Title: Sensor protein kinase PilS (pilS) in Pseudomonas aeruginosa

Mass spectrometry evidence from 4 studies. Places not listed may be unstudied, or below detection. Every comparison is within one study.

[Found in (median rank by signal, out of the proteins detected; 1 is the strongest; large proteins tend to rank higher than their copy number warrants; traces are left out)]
- cultured cells (Pseudomonas aeruginosa with Pseudomonas phage WCHPA-P1) — no. 1500 of 3400 (1 study)
- cultured cells — no. 2200 of 4100 (3 studies, 2000 to 2300)
- cultured cells (Pseudomonas aeruginosa with Pseudomonas phage phiKZ) — no. 2100 of 3300 (1 study)